Rad50 immunoprecipitation from Drosophila melanogaster larval central nervous system, wild type versus rad50 null

Rad50 was immunoprecipitated from extracts of central nervous systems dissected from wandering third-instar Drosophila larvae. Pull-downs from wild-type (w1118) animals are compared with the same procedure in rad50Δ5.1 null mutants, which lack the bait and so show what the antibody and beads capture nonspecifically. Rad50 is best known as part of the Mre11–Rad50–Nbs complex that senses and processes DNA double-strand breaks. The study proposes an additional role for Rad50 at chromatin boundaries in the timing of gene expression.

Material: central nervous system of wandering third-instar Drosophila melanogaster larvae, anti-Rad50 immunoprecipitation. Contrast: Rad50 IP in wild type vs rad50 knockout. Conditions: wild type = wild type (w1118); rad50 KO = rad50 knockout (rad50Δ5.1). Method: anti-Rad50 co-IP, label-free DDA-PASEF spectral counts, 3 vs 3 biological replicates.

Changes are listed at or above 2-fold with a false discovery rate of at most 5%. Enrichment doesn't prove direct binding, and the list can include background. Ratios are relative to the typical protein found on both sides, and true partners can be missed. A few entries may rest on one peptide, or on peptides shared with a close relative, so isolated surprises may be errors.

Of 2865 proteins tested, 2 were enriched.

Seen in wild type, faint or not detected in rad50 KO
• DNA repair protein RAD50 (rad50): 3/3 replicates
• Double-strand break repair protein (mre11): 3/3 replicates

Besides Rad50 itself, Mre11, its partner in the double-strand break repair complex, is specifically recovered from wild-type brains, consistent with the antibody capturing the expected complex.